ndhD (NAD(P)H-quinone oxidoreductase chain 4, chloroplastic) in Arabidopsis thaliana

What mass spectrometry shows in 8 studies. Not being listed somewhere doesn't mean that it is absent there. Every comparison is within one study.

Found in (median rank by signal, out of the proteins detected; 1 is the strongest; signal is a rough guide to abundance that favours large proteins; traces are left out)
* shoot	rank 2600 of 6000 (3 studies, 2100 to 2900)
* rosette	rank 2600 of 4600 (2 studies, 2200 to 3000)
* whole plant	rank 6100 of 10000 (1 study)

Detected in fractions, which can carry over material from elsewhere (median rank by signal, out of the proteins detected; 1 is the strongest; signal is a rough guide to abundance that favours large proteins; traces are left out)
* shoot, thylakoids	rank 270 of 2600 (1 study)

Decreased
* leaves of 28-day-old Arabidopsis thaliana plants | pNHP1 line vs wild type | 1.5× (n=3)
* leaves of 28-day-old Arabidopsis thaliana plants | pNHP2 line vs wild type | 1.7× (n=3)